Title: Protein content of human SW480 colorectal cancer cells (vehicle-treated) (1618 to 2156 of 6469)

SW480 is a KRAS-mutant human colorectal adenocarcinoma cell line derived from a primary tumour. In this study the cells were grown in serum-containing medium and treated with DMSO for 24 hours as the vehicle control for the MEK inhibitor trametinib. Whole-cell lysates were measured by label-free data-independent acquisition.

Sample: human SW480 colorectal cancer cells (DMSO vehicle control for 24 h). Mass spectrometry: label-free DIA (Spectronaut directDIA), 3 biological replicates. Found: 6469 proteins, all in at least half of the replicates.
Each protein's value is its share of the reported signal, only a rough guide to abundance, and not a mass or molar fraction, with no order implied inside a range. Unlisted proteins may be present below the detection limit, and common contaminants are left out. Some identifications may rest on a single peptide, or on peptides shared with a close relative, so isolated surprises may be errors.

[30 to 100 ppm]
Gene,Protein name
AAAS,Aladin
AAGAB,Alpha- and gamma-adaptin-binding protein p34
AAMP,Angio-associated migratory cell protein
AARS2,"Alanine--tRNA ligase, mitochondrial"
AASDHPPT,L-aminoadipate-semialdehyde dehydrogenase-phosphopantetheinyl transferase
ABCB6,ATP-binding cassette sub-family B member 6
ABCD3,ATP-binding cassette sub-family D member 3
ABHD10,"Palmitoyl-protein thioesterase ABHD10, mitochondrial"
ABHD11,sn-1-specific diacylglycerol lipase ABHD11
ABHD12,Lysophosphatidylserine lipase ABHD12
ABI2,Abl interactor 2
ACAD8,"Isobutyryl-CoA dehydrogenase, mitochondrial"
ACADSB,"Short/branched chain specific acyl-CoA dehydrogenase, mitochondrial"
ACAT2,"Acetyl-CoA acetyltransferase, cytosolic"
ACBD3,Golgi resident protein GCP60
ADAR,Double-stranded RNA-specific adenosine deaminase
ADD3,Gamma-adducin
ADH6,Alcohol dehydrogenase 6
ADI1,Acireductone dioxygenase
AGFG1,Arf-GAP domain and FG repeat-containing protein 1
AGL,Glycogen debranching enzyme
AGRN,Agrin
AIP,AH receptor-interacting protein
AK4,"Adenylate kinase 4, mitochondrial"
AK6,Adenylate kinase isoenzyme 6
AKR1C1,Aldo-keto reductase family 1 member C1
AKR7A2,Aflatoxin B1 aldehyde reductase member 2
ALDH1B1,"Aldehyde dehydrogenase X, mitochondrial"
ALDH3A2,Aldehyde dehydrogenase family 3 member A2
ALDH6A1,"Methylmalonate-semialdehyde/malonate-semialdehyde dehydrogenase [acylating], mitochondrial"
ALG5,Dolichyl-phosphate beta-glucosyltransferase
ALKBH5,RNA demethylase ALKBH5
ANKHD1,Ankyrin repeat and KH domain-containing protein 1
ANO10,Anoctamin-10
ANP32E,Acidic leucine-rich nuclear phosphoprotein 32 family member E
APIP,Methylthioribulose-1-phosphate dehydratase
ARF6,ADP-ribosylation factor 6
ARFGAP2,ADP-ribosylation factor GTPase-activating protein 2
ARFIP1,Arfaptin-1
ARL1,ADP-ribosylation factor-like protein 1
ARMC10,Armadillo repeat-containing protein 10
ATP11C,Phospholipid-transporting ATPase IG
ATP1A2,Sodium/potassium-transporting ATPase subunit alpha-2
ATP6V0A1,V-type proton ATPase 116 kDa subunit a 1
ATP6V1C1,V-type proton ATPase subunit C 1
ATXN7L3B,Ataxin-7-like protein 3B
AUP1,Lipid droplet-regulating VLDL assembly factor AUP1
AURKAIP1,Small ribosomal subunit protein mS38
BACC1,BPTF-associated chromatin complex component 1
BAIAP2,BAR/IMD domain-containing adapter protein 2
BAZ1B,Tyrosine-protein kinase BAZ1B
BCAR1,Breast cancer anti-estrogen resistance protein 1
BCKDHA,"2-oxoisovalerate dehydrogenase subunit alpha, mitochondrial"
BCL2L1,Bcl-2-like protein 1
BID,BH3-interacting domain death agonist
BRK1,Protein BRICK1
BROX,BRO1 domain-containing protein BROX
BUD31,Protein BUD31 homolog
C17orf75,Protein Njmu-R1
C1GALT1,Glycoprotein-N-acetylgalactosamine 3-beta-galactosyltransferase 1
C3,Complement C3
CADM1,Cell adhesion molecule 1
CAMK2D,Calcium/calmodulin-dependent protein kinase type II subunit delta
CARM1,Histone-arginine methyltransferase CARM1
CASK,Peripheral plasma membrane protein CASK
CASP3,Caspase-3
CAT,Catalase
CBR3,Carbonyl reductase [NADPH] 3
CBS,Cystathionine beta-synthase
CBX5,Chromobox protein homolog 5
CBX8,Chromobox protein homolog 8
CC2D1A,Coiled-coil and C2 domain-containing protein 1A
CCDC22,Coiled-coil domain-containing protein 22
CCDC86,Coiled-coil domain-containing protein 86
CCS,Copper chaperone for superoxide dismutase
CD59,CD59 glycoprotein
CDC23,Cell division cycle protein 23 homolog
CENPE,Centromere-associated protein E
CEP131,Centrosomal protein of 131 kDa
CFAP20,Cilia- and flagella-associated protein 20
CHERP,Calcium homeostasis endoplasmic reticulum protein
CHID1,Chitinase domain-containing protein 1
CHLSN,Protein cholesin
CHM,Rab proteins geranylgeranyltransferase component A 1
CHMP1A,Charged multivesicular body protein 1a
CHMP7,Charged multivesicular body protein 7
CHORDC1,Cysteine and histidine-rich domain-containing protein 1
CHP1,Calcineurin B homologous protein 1
CIR1,Corepressor interacting with RBPJ 1
CLN6,Ceroid-lipofuscinosis neuronal protein 6
CLPB,Mitochondrial disaggregase
CLPP,"ATP-dependent Clp protease proteolytic subunit, mitochondrial"
CLPTM1L,Lipid scramblase CLPTM1L
CNOT3,CCR4-NOT transcription complex subunit 3
CNPY2,Protein canopy homolog 2
COPS2,COP9 signalosome complex subunit 2
COPS8,COP9 signalosome complex subunit 8
CORO7,Coronin-7
COX11,"Cytochrome c oxidase assembly protein COX11, mitochondrial"
COX7B,"Cytochrome c oxidase subunit 7B, mitochondrial"
CPD,Carboxypeptidase D
CPSF1,Cleavage and polyadenylation specificity factor subunit 1
CPSF3,Cleavage and polyadenylation specificity factor subunit 3
CRMP1,Dihydropyrimidinase-related protein 1
CRTAP,Cartilage-associated protein
CSNK1A1,Casein kinase I isoform alpha
CSNK2A1,Casein kinase II subunit alpha
CSNK2B,Casein kinase II subunit beta
CTNNBL1,Beta-catenin-like protein 1
CTPS2,CTP synthase 2
CTSL,Procathepsin L
CUL1,Cullin-1
CUL2,Cullin-2
CYTH3,Cytohesin-3
DARS2,"Aspartate--tRNA ligase, mitochondrial"
DBT,"Lipoamide acyltransferase component of branched-chain alpha-keto acid dehydrogenase complex, mitochondrial"
DCAF13,DDB1- and CUL4-associated factor 13
DCTN2,Dynactin subunit 2
DDAH1,"N(G),N(G)-dimethylarginine dimethylaminohydrolase 1"
DDRGK1,DDRGK domain-containing protein 1
DDX10,Probable ATP-dependent RNA helicase DDX10
DDX24,ATP-dependent RNA helicase DDX24
DDX39A,ATP-dependent RNA helicase DDX39A
DDX54,ATP-dependent RNA helicase DDX54
DDX6,Probable ATP-dependent RNA helicase DDX6
DHRS2,"Dehydrogenase/reductase SDR family member 2, mitochondrial"
DHRS4,Dehydrogenase/reductase SDR family member 4
DIAPH2,Protein diaphanous homolog 2
DKC1,H/ACA ribonucleoprotein complex subunit DKC1
DNAJA1,DnaJ homolog subfamily A member 1
DNAJA3,"DnaJ homolog subfamily A member 3, mitochondrial"
DNAJB6,DnaJ homolog subfamily B member 6
DNAJC10,DnaJ homolog subfamily C member 10
DNASE2,Deoxyribonuclease-2-alpha
DNPEP,Aspartyl aminopeptidase
DNPH1,5-hydroxymethyl-dUMP N-hydrolase
DNTTIP2,Deoxynucleotidyltransferase terminal-interacting protein 2
DRG2,Developmentally-regulated GTP-binding protein 2
DUSP3,Dual specificity protein phosphatase 3
ECHDC1,Ethylmalonyl-CoA decarboxylase
EEA1,Early endosome antigen 1
EFHD2,EF-hand domain-containing protein D2
EIF2AK2,"Interferon-induced, double-stranded RNA-activated protein kinase"
EIF2B1,Translation initiation factor eIF2B subunit alpha
EIF2B4,Translation initiation factor eIF2B subunit delta
ELP1,Elongator complex protein 1
ELP3,Elongator complex protein 3
EMC7,Endoplasmic reticulum membrane protein complex subunit 7
EPN2,Epsin-2
ERC1,ELKS/Rab6-interacting/CAST family member 1
ERCC6L,DNA excision repair protein ERCC-6-like
ERGIC1,Endoplasmic reticulum-Golgi intermediate compartment protein 1
ERLIN2,Erlin-2
ESD,S-formylglutathione hydrolase
ESYT2,Extended synaptotagmin-2
EXOSC2,Exosome complex component RRP4
EXOSC4,Exosome complex component RRP41
FAM186A,Protein FAM186A
FAM3C,Protein FAM3C
FAM50A,Protein FAM50A
FDXR,"NADPH:adrenodoxin oxidoreductase, mitochondrial"
FHL2,Four and a half LIM domains protein 2
FIP1L1,Pre-mRNA 3'-end-processing factor FIP1
FKBP10,Peptidyl-prolyl cis-trans isomerase FKBP10
FLNC,Filamin-C
FLOT1,Flotillin-1
FLOT2,Flotillin-2
FLYWCH1,FLYWCH-type zinc finger-containing protein 1
FLYWCH2,FLYWCH family member 2
FRG1,Protein FRG1
FTH1,Ferritin heavy chain
FTSJ3,pre-rRNA 2'-O-ribose RNA methyltransferase FTSJ3
FUCA2,Plasma alpha-L-fucosidase
GBA1,Lysosomal acid glucosylceramidase
GIGYF2,GRB10-interacting GYF protein 2
GNAI3,Guanine nucleotide-binding protein G(i) subunit alpha-3
GNG12,Guanine nucleotide-binding protein G(I)/G(S)/G(O) subunit gamma-12
GNL3L,Guanine nucleotide-binding protein-like 3-like protein
GNPDA2,Glucosamine-6-phosphate deaminase 2
GOLGA4,Golgin subfamily A member 4
GPD1L,Glycerol-3-phosphate dehydrogenase 1-like protein
GSS,Glutathione synthetase
GTF2B,Transcription initiation factor IIB
GTF3C1,General transcription factor 3C polypeptide 1
GTPBP1,GTP-binding protein 1
GYG1,Glycogenin-1
HCCS,Holocytochrome c-type synthase
HDHD5,Haloacid dehalogenase-like hydrolase domain-containing 5
HEATR1,HEAT repeat-containing protein 1
HEBP1,Heme-binding protein 1
HLA-B,"HLA class I histocompatibility antigen, B alpha chain"
HMCN1,Hemicentin-1
HMGCS2,"Hydroxymethylglutaryl-CoA synthase, mitochondrial"
HMOX2,Heme oxygenase 2
HNRNPLL,Heterogeneous nuclear ribonucleoprotein L-like
HSDL1,Inactive hydroxysteroid dehydrogenase-like protein 1
HSPA14,Heat shock 70 kDa protein 14
HSPA2,Heat shock-related 70 kDa protein 2
HTRA2,"Serine protease HTRA2, mitochondrial"
IDH2,"Isocitrate dehydrogenase [NADP], mitochondrial"
IFITM3,Interferon-induced transmembrane protein 3
IFRD1,Interferon-related developmental regulator 1
IGBP1,Immunoglobulin-binding protein 1
IGFBP7,Insulin-like growth factor-binding protein 7
INF2,Inverted formin-2
INPPL1,"Phosphatidylinositol 3,4,5-trisphosphate 5-phosphatase 2"
IPO4,Importin-4
IPO9,Importin-9
ISG15,Ubiquitin-like protein ISG15
IST1,IST1 homolog
ITGA6,Integrin alpha-6
ITGAV,Integrin alpha-V
ITPR3,"Inositol 1,4,5-trisphosphate-gated calcium channel ITPR3"
KDM3B,Lysine-specific demethylase 3B
KDM5A,Lysine-specific demethylase 5A
KHDRBS3,"KH domain-containing, RNA-binding, signal transduction-associated protein 3"
KIF11,Kinesin-like protein KIF11
KIF13B,Kinesin-like protein KIF13B
KIF2C,Kinesin-like protein KIF2C
KIN,DNA/RNA-binding protein KIN17
KLC1,Kinesin light chain 1
KNSTRN,Small kinetochore-associated protein
KPNA1,Importin subunit alpha-5
KYAT3,Kynurenine--oxoglutarate transaminase 3
LAMTOR4,Ragulator complex protein LAMTOR4
LCMT1,Leucine carboxyl methyltransferase 1
LGALS3BP,Galectin-3-binding protein
LIG3,DNA ligase 3
LIN7C,Protein lin-7 homolog C
LLGL1,Lethal(2) giant larvae protein homolog 1
LMAN2L,VIP36-like protein
LNPEP,Leucyl-cystinyl aminopeptidase
LNPK,Endoplasmic reticulum junction formation protein lunapark
LONP1,"Lon protease homolog, mitochondrial"
LPCAT2,Lysophosphatidylcholine acyltransferase 2
LRRC40,Leucine-rich repeat-containing protein 40
LRRC57,Leucine-rich repeat-containing protein 57
LRRFIP2,Leucine-rich repeat flightless-interacting protein 2
LSM12,Protein LSM12
LSM4,U6 snRNA-associated Sm-like protein LSm4
LSM8,U6 snRNA-associated Sm-like protein LSm8
LUC7L3,Luc7-like protein 3
LUZP1,Leucine zipper protein 1
LZTFL1,Leucine zipper transcription factor-like protein 1
MACROD1,ADP-ribose glycohydrolase MACROD1
MAD1L1,Mitotic spindle assembly checkpoint protein MAD1
MAIP1,"m-AAA protease-interacting protein 1, mitochondrial"
MANF,Mesencephalic astrocyte-derived neurotrophic factor
MAP2K1,Dual specificity mitogen-activated protein kinase kinase 1
MAP2K3,Dual specificity mitogen-activated protein kinase kinase 3
MAP3K2,Mitogen-activated protein kinase kinase kinase 2
MARK2,Non-specific serine/threonine protein kinase
MCCC2,"Methylcrotonoyl-CoA carboxylase beta chain, mitochondrial"
MEMO1,Protein MEMO1
MESD,LRP chaperone MESD
METTL1,tRNA (guanine-N(7)-)-methyltransferase
METTL9,Protein-L-histidine N-pros-methyltransferase
MOB4,MOB-like protein phocein
MPI,Mannose-6-phosphate isomerase
MPRIP,Myosin phosphatase Rho-interacting protein
MPZL1,Myelin protein zero-like protein 1
MRPL10,Large ribosomal subunit protein uL10m
MRPL15,Large ribosomal subunit protein uL15m
MRPL43,Large ribosomal subunit protein mL43
MRPL45,Large ribosomal subunit protein mL45
MRPL54,Large ribosomal subunit protein mL54
MRPS15,Small ribosomal subunit protein uS15m
MRPS26,Small ribosomal subunit protein mS26
MRPS27,Small ribosomal subunit protein mS27
MTA1,Metastasis-associated protein MTA1
MTAP,S-methyl-5'-thioadenosine phosphorylase
MTFR1L,Mitochondrial fission regulator 1-like
MYOF,Myoferlin
NAA10,N-alpha-acetyltransferase 10
NAXD,ATP-dependent (S)-NAD(P)H-hydrate dehydratase
NCEH1,Neutral cholesterol ester hydrolase 1
NCSTN,Nicastrin
NDUFA12,NADH dehydrogenase [ubiquinone] 1 alpha subcomplex subunit 12
NDUFA9,"NADH dehydrogenase [ubiquinone] 1 alpha subcomplex subunit 9, mitochondrial"
NDUFAF2,NADH dehydrogenase [ubiquinone] 1 alpha subcomplex assembly factor 2
NDUFB1,NADH dehydrogenase [ubiquinone] 1 beta subcomplex subunit 1
NDUFB3,NADH dehydrogenase [ubiquinone] 1 beta subcomplex subunit 3
NDUFB7,NADH dehydrogenase [ubiquinone] 1 beta subcomplex subunit 7
NDUFC2,NADH dehydrogenase [ubiquinone] 1 subunit C2
NDUFS5,NADH dehydrogenase [ubiquinone] iron-sulfur protein 5
NDUFS7,"NADH dehydrogenase [ubiquinone] iron-sulfur protein 7, mitochondrial"
NDUFS8,"NADH dehydrogenase [ubiquinone] iron-sulfur protein 8, mitochondrial"
NECAP2,Adaptin ear-binding coat-associated protein 2
NELFB,Negative elongation factor B
NEPRO,Nucleolus and neural progenitor protein
NEU1,Sialidase-1
NLE1,Notchless protein homolog 1
NMT1,Glycylpeptide N-tetradecanoyltransferase 1
NNT,"NAD(P) transhydrogenase, mitochondrial"
NOB1,RNA-binding protein NOB1
NOP14,Nucleolar protein 14
NOP53,Ribosome biogenesis protein NOP53
NPM3,Nucleoplasmin-3
NRAS,GTPase NRas
NRDC,Nardilysin
NT5C2,Cytosolic purine 5'-nucleotidase
NTMT1,N-terminal Xaa-Pro-Lys N-methyltransferase 1
NUDCD1,NudC domain-containing protein 1
NUDCD2,NudC domain-containing protein 2
NUDT1,Oxidized purine nucleoside triphosphate hydrolase
NUDT4B/NUDT4,Diphosphoinositol polyphosphate phosphohydrolase NUDT4B
NUFIP2,FMR1-interacting protein NUFIP2
NUP133,Nuclear pore complex protein Nup133
NUP153,Nuclear pore complex protein Nup153
NUP188,Nucleoporin NUP188
NUP35,Nucleoporin NUP35
NUP37,Nucleoporin Nup37
NUP43,Nucleoporin Nup43
NUP50,Nuclear pore complex protein Nup50
NUP62,Nuclear pore glycoprotein p62
NXN,Nucleoredoxin
ORC2,Origin recognition complex subunit 2
OSGEP,tRNA N6-adenosine threonylcarbamoyltransferase
P4HA1,Prolyl 4-hydroxylase subunit alpha-1
PAAF1,Proteasomal ATPase-associated factor 1
PAK1,Serine/threonine-protein kinase PAK 1
PAK4,Serine/threonine-protein kinase PAK 4
PATL1,Protein PAT1 homolog 1
PCNP,PEST proteolytic signal-containing nuclear protein
PCYT2,Ethanolamine-phosphate cytidylyltransferase
PDCD11,Protein RRP5 homolog
PDCD2L,Programmed cell death protein 2-like
PDCL3,Phosducin-like protein 3
PDLIM7,PDZ and LIM domain protein 7
PELP1,"Proline-, glutamic acid- and leucine-rich protein 1"
PERP,p53 apoptosis effector related to PMP-22
PFDN4,Prefoldin subunit 4
PFDN6,Prefoldin subunit 6
PGM2,Phosphopentomutase
PGRMC1,Membrane-associated progesterone receptor component 1
PGRMC2,Membrane-associated progesterone receptor component 2
PHLDB2,Pleckstrin homology-like domain family B member 2
PIGU,GPI-anchor transamidase component PIGU
PLBD2,Putative phospholipase B-like 2
PLD3,5'-3' exonuclease PLD3
PLOD1,"Procollagen-lysine,2-oxoglutarate 5-dioxygenase 1"
PLXNB2,Plexin-B2
PMPCA,Mitochondrial-processing peptidase subunit alpha
PNO1,RNA-binding protein PNO1
PODXL,Podocalyxin
POLA1,DNA polymerase alpha catalytic subunit
POLA2,DNA polymerase alpha subunit B
POLR1D,DNA-directed RNA polymerases I and III subunit RPAC2
POLR1E,DNA-directed RNA polymerase I subunit RPA49
POLR1G,DNA-directed RNA polymerase I subunit RPA34
POLR2B,DNA-directed RNA polymerase II subunit RPB2
POLRMT,"DNA-directed RNA polymerase, mitochondrial"
POMP,Proteasome maturation protein
PPFIA1,Liprin-alpha-1
PPL,Periplakin
PPP1R12A,Protein phosphatase 1 regulatory subunit 12A
PPP1R13L,RelA-associated inhibitor
PPP1R14B,Protein phosphatase 1 regulatory subunit 14B
PPP3CB,Serine/threonine-protein phosphatase 2B catalytic subunit beta isoform
PPP5C,Serine/threonine-protein phosphatase 5
PPP6R3,Serine/threonine-protein phosphatase 6 regulatory subunit 3
PRKAA1,5'-AMP-activated protein kinase catalytic subunit alpha-1
PRMT3,Protein arginine N-methyltransferase 3
PRPF3,U4/U6 small nuclear ribonucleoprotein Prp3
PRPF31,U4/U6 small nuclear ribonucleoprotein Prp31
PRPF38A,Pre-mRNA-splicing factor 38A
PRPF4,U4/U6 small nuclear ribonucleoprotein Prp4
PRSS23,Serine protease 23
PSMB2,Proteasome subunit beta type-2
PSME2,Proteasome activator complex subunit 2
PSMG2,Proteasome assembly chaperone 2
PTGES2,Prostaglandin E synthase 2
PTGR1,Prostaglandin reductase 1
PTK7,Inactive tyrosine-protein kinase 7
PTP4A2,Protein tyrosine phosphatase type IVA 2
PTPN6,Tyrosine-protein phosphatase non-receptor type 6
PTTG1IP,Pituitary tumor-transforming gene 1 protein-interacting protein
PUM1,Pumilio homolog 1
PURA,Transcriptional activator protein Pur-alpha
PUS1,Pseudouridylate synthase 1 homolog
PYGM,"Glycogen phosphorylase, muscle form"
Q8N1Y9,Putative uncharacterized protein FLJ37218
QTRT1,Queuine tRNA-ribosyltransferase catalytic subunit 1
R3HDM1,R3H domain-containing protein 1
RAB31,Ras-related protein Rab-31
RAB3GAP2,Rab3 GTPase-activating protein non-catalytic subunit
RAB5B,Ras-related protein Rab-5B
RAB9A,Ras-related protein Rab-9A
RABL6,Rab-like protein 6
RAE1,mRNA export factor RAE1
RALGAPB,Ral GTPase-activating protein subunit beta
RASAL1,RasGAP-activating-like protein 1
RBM27,RNA-binding protein 27
RBMXL1,"RNA binding motif protein, X-linked-like-1"
REEP5,Receptor expression-enhancing protein 5
RELA,Transcription factor p65
RHEB,GTP-binding protein Rheb
RMDN1,Regulator of microtubule dynamics protein 1
RNF114,E3 ubiquitin-protein ligase RNF114
RNF20,E3 ubiquitin-protein ligase BRE1A
RNF214,RING finger protein 214
RNF25,E3 ubiquitin-protein ligase RNF25
RNF40,E3 ubiquitin-protein ligase BRE1B
ROCK1,Rho-associated protein kinase 1
RPA3,Replication protein A 14 kDa subunit
RPL24,Large ribosomal subunit protein eL24
RPL29,Large ribosomal subunit protein eL29
RPL7L1,Ribosomal protein uL30-like
RRAS2,Ras-related protein R-Ras2
RRM2B,Ribonucleoside-diphosphate reductase subunit M2 B
RRP1,Ribosomal RNA processing protein 1 homolog A
RRP9,U3 small nucleolar RNA-interacting protein 2
S100A3,Protein S100-A3
SAFB2,Scaffold attachment factor B2
SAMM50,Sorting and assembly machinery component 50 homolog
SARS2,"Serine--tRNA ligase, mitochondrial"
SCAMP2,Secretory carrier-associated membrane protein 2
SCAMP4,Secretory carrier-associated membrane protein 4
SCARB1,Scavenger receptor class B member 1
SCCPDH,Saccharopine dehydrogenase-like oxidoreductase
SCP2,Sterol carrier protein 2
SCYL1,N-terminal kinase-like protein
SEC23IP,SEC23-interacting protein
SFT2D3,Vesicle transport protein SFT2C
SGTA,Small glutamine-rich tetratricopeptide repeat-containing protein alpha
SH3KBP1,SH3 domain-containing kinase-binding protein 1
SIN3A,Paired amphipathic helix protein Sin3a
SLC25A22,Mitochondrial glutamate carrier 1
SLC27A3,Long-chain fatty acid transport protein 3
SLC30A7,Zinc transporter 7
SLC35B2,Adenosine 3'-phospho 5'-phosphosulfate transporter 1
SLK,STE20-like serine/threonine-protein kinase
SLTM,SAFB-like transcription modulator
SLU7,Pre-mRNA-splicing factor SLU7
SMAD5,Mothers against decapentaplegic homolog 5
SNF8,Vacuolar-sorting protein SNF8
SORD,Sorbitol dehydrogenase
SPACA6,Sperm acrosome membrane-associated protein 6
SPAG7,Sperm-associated antigen 7
SPCS3,Signal peptidase complex subunit 3
SPR,Sepiapterin reductase
SPRYD4,SPRY domain-containing protein 4
SPTLC1,Serine palmitoyltransferase 1
SRP54,Signal recognition particle subunit SRP54
SRSF10,Serine/arginine-rich splicing factor 10
SRSF5,Serine/arginine-rich splicing factor 5
SRSF9,Serine/arginine-rich splicing factor 9
STAT3,Signal transducer and activator of transcription 3
STK38,Serine/threonine-protein kinase 38
STRN3,Striatin-3
STRN4,Striatin-4
STUB1,E3 ubiquitin-protein ligase CHIP
STX12,Syntaxin-12
STXBP2,Syntaxin-binding protein 2
SUGP2,SURP and G-patch domain-containing protein 2
SUPV3L1,"ATP-dependent RNA helicase SUPV3L1, mitochondrial"
SYMPK,Symplekin
TARS3,"Threonine--tRNA ligase 2, cytoplasmic"
TBCE,Tubulin-specific chaperone E
TBL1XR1,F-box-like/WD repeat-containing protein TBL1XR1
TBL3,Transducin beta-like protein 3
TERF2IP,Telomeric repeat-binding factor 2-interacting protein 1
TEX10,Testis-expressed protein 10
TFB1M,"Dimethyladenosine transferase 1, mitochondrial"
TGFBR1,TGF-beta receptor type-1
THOC1,THO complex subunit 1
THUMPD3,tRNA (guanine(6)-N(2))-methyltransferase THUMP3
TIMM13,Mitochondrial import inner membrane translocase subunit Tim13
TKFC,Triokinase/FMN cyclase
TM9SF2,Transmembrane 9 superfamily member 2
TMCO1,Calcium load-activated calcium channel
TMED2,Transmembrane emp24 domain-containing protein 2
TMED4,Transmembrane emp24 domain-containing protein 4
TMED5,Transmembrane emp24 domain-containing protein 5
TMEM163,Transmembrane protein 163
TMEM214,Transmembrane protein 214
TMEM230,Transmembrane protein 230
TMEM258,Dolichyl-diphosphooligosaccharide--protein glycosyltransferase subunit TMEM258
TMEM45B,Transmembrane protein 45B
TMEM87A,Transmembrane protein 87A
TMUB1,Transmembrane and ubiquitin-like domain-containing protein 1
TNPO2,Transportin-2
TNPO3,Transportin-3
TOMM20,Mitochondrial import receptor subunit TOM20 homolog
TOP2B,DNA topoisomerase 2-beta
TOR1B,Torsin-1B
TP53BP1,TP53-binding protein 1
TPD52,Tumor protein D52
TRAPPC5,Trafficking protein particle complex subunit 5
TRIM16,Tripartite motif-containing protein 16
TRIM2,Tripartite motif-containing protein 2
TRIOBP,TRIO and F-actin-binding protein
TRIP12,E3 ubiquitin-protein ligase TRIP12
TRIR,Telomerase RNA component interacting RNase
TRMT10C,tRNA methyltransferase 10 homolog C
TRNT1,"CCA tRNA nucleotidyltransferase 1, mitochondrial"
TSN,Translin
TSPAN8,Tetraspanin-8
TSR1,Pre-rRNA-processing protein TSR1 homolog
TXNRD1,"Thioredoxin reductase 1, cytoplasmic"
UACA,Uveal autoantigen with coiled-coil domains and ankyrin repeats
UBA6,Ubiquitin-like modifier-activating enzyme 6
UBAP2,Ubiquitin-associated protein 2
UBE2A,Ubiquitin-conjugating enzyme E2 A
UBE2C,Ubiquitin-conjugating enzyme E2 C
UBE2D3,Ubiquitin-conjugating enzyme E2 D3
UBE2S,Ubiquitin-conjugating enzyme E2 S
UBE3A,Ubiquitin-protein ligase E3A
UBE3C,Ubiquitin-protein ligase E3C
UBL4A,Ubiquitin-like protein 4A
UBTF,Nucleolar transcription factor 1
UFL1,E3 UFM1-protein ligase 1
UNG,Uracil-DNA glycosylase
VAMP3,Vesicle-associated membrane protein 3
VASP,Vasodilator-stimulated phosphoprotein
VKORC1,Vitamin K epoxide reductase complex subunit 1
VPS26B,Vacuolar protein sorting-associated protein 26B
VPS29,Vacuolar protein sorting-associated protein 29
VPS33A,Vacuolar protein sorting-associated protein 33A
VPS35L,VPS35 endosomal protein-sorting factor-like
VPS36,Vacuolar protein-sorting-associated protein 36
VPS4A,Vacuolar protein sorting-associated protein 4A
WARS1,"Tryptophan--tRNA ligase, cytoplasmic"
WASL,Actin nucleation-promoting factor WASL
WBP11,WW domain-binding protein 11
WBP2,WW domain-binding protein 2
WDR33,pre-mRNA 3' end processing protein WDR33
YAP1,Transcriptional coactivator YAP1
YIPF4,Protein YIPF4
YME1L1,ATP-dependent zinc metalloprotease YME1L1
YTHDC2,3'-5' RNA helicase YTHDC2
YTHDF2,YTH domain-containing family protein 2
YTHDF3,YTH domain-containing family protein 3
ZC3H11A,Zinc finger CCCH domain-containing protein 11A
ZFR,Zinc finger RNA-binding protein
ZMPSTE24,CAAX prenyl protease 1 homolog
ZNF638,Zinc finger protein 638
ZNF706,Zinc finger protein 706
ZPR1,Zinc finger protein ZPR1